**TG 14:0_16:0_18:1**

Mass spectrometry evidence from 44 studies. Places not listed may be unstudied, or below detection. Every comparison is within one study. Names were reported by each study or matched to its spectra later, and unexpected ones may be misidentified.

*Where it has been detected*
  liver (Mus musculus) — 5 studies
  blood plasma (Mus musculus) — 3 studies
  blood plasma (Homo sapiens) — 2 studies
  MIA PaCa-2 cells (Homo sapiens) — 2 studies
  brain (Mus musculus) — 2 studies
  heart (Mus musculus) — 2 studies
  blood serum (Mus musculus) — 2 studies
  basal ganglia (Mus musculus) — 2 studies
  cerebellum (Mus musculus) — 2 studies
  cerebral cortex (Mus musculus) — 2 studies
  hippocampus (Mus musculus) — 2 studies
  hypothalamus (Mus musculus) — 2 studies
  medulla (Mus musculus) — 2 studies
  midbrain (Mus musculus) — 2 studies
  olfactory bulb (Mus musculus) — 2 studies
  pons (Mus musculus) — 2 studies
  thalamus (Mus musculus) — 2 studies
  lung (Mus musculus) — 2 studies
  right ventricle (Ovis aries) — 2 studies
  17CM98 cells (Canis lupus familiaris) — 1 study
  Abram cells (Canis lupus familiaris) — 1 study
  Angus cells (Canis lupus familiaris) — 1 study
  Bliley cells (Canis lupus familiaris) — 1 study
  C2 cells (Canis lupus familiaris) — 1 study
  CML10C2 cells (Canis lupus familiaris) — 1 study
  CML6M cells (Canis lupus familiaris) — 1 study
  CMT12 cells (Canis lupus familiaris) — 1 study
  CMT27 cells (Canis lupus familiaris) — 1 study
  CTAC cells (Canis lupus familiaris) — 1 study
  Cindy-HSA cells (Canis lupus familiaris) — 1 study
  D17 cells (Canis lupus familiaris) — 1 study
  DH82 cells (Canis lupus familiaris) — 1 study
  Den-HSA cells (Canis lupus familiaris) — 1 study
  Gracie cells (Canis lupus familiaris) — 1 study
  HMPOS cells (Canis lupus familiaris) — 1 study
  Jones cells (Canis lupus familiaris) — 1 study
  Kinsey cells (Canis lupus familiaris) — 1 study
  McKinley cells (Canis lupus familiaris) — 1 study
  Moresco cells (Canis lupus familiaris) — 1 study
  Nike cells (Canis lupus familiaris) — 1 study
  OS24 cells (Canis lupus familiaris) — 1 study
  OSA8 cells (Canis lupus familiaris) — 1 study
  PARKS cells (Canis lupus familiaris) — 1 study
  SB cells (Canis lupus familiaris) — 1 study
  STSA-1 cells (Canis lupus familiaris) — 1 study
  Tyler1 cells (Canis lupus familiaris) — 1 study
  Tyler2 cells (Canis lupus familiaris) — 1 study
  Yamane cells (Canis lupus familiaris) — 1 study
  head (Drosophila melanogaster) — 1 study
  whole body (Haemonchus contortus) — 1 study
  HEK293 cells (Homo sapiens) — 1 study
  dedifferentiated liposarcoma cells (Homo sapiens) — 1 study
  CD4+ T cells (Homo sapiens) — 1 study
  breast milk (Homo sapiens) — 1 study
  blood serum (Homo sapiens) — 1 study
  jejunum lumen (Homo sapiens) — 1 study
  bone (Homo sapiens) — 1 study
  superior frontal grey matter (Homo sapiens) — 1 study
  superior frontal white matter (Homo sapiens) — 1 study
  superior parietal grey matter (Homo sapiens) — 1 study
  superior parietal white matter (Homo sapiens) — 1 study
  A375 cells (Homo sapiens) — 1 study
  HCT116 spheroids (Homo sapiens) — 1 study
  HT-29 spheroids (Homo sapiens) — 1 study
  U2OS cells (Homo sapiens) — 1 study
  PANC-1 cells (Homo sapiens) — 1 study
  blood (Homo sapiens) — 1 study
  Hep3B cells (Homo sapiens) — 1 study
  white adipose tissue (Homo sapiens) — 1 study
  C2C12 cells (Mus musculus) — 1 study
  adrenal gland (Mus musculus) — 1 study
  brown adipose tissue (Mus musculus) — 1 study
  skeletal muscle (Mus musculus) — 1 study
  small intestine (Mus musculus) — 1 study
  testis (Mus musculus) — 1 study
  white adipose tissue (Mus musculus) — 1 study
  gastroesophageal junction (Mus musculus) — 1 study
  retina (Mus musculus) — 1 study
  lung (Mus musculus with Mycobacterium tuberculosis) — 1 study
  adipose tissue (Mus musculus) — 1 study
  inguinal adipose tissue (Mus musculus) — 1 study
  perigonadal adipose tissue (Mus musculus) — 1 study
  bone marrow myeloid cells (Mus musculus) — 1 study
  liver tumor (Mus musculus) — 1 study
  CD8+ T cells (Mus musculus) — 1 study
  mPDAC1 cells (Mus musculus) — 1 study
  pancreatic tumor cancer cells (Mus musculus) — 1 study
  pancreatic cancer cells (Mus musculus) — 1 study

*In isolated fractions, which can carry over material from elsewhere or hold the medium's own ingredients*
  endothelial cells, extracellular vesicles (Mus musculus) — 1 study
  heart, mitochondria (Mus musculus) — 1 study
  blood plasma, lipoprotein fractions (Mus musculus) — 1 study

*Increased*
  high-fat diet vs chow diet, both with plain water, in serum of adult male C57BL/6 mice: 1.6× (n=11)
  PFOA vs vehicle, in liver of male humanized PPARa mice: 5× (n=5)
  dimerizer (24 h) vs untreated, in human U2OS osteosarcoma cells expressing Dmr-PERK: 2× (n=3)

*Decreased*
  lipid-depleted vs lipid-replete serum, in TIFM, in KrasG12D; Trp53-null mouse pancreatic ductal adenocarcinoma cells (mPDAC1) cultured in TIFM: 1.8× (n=3)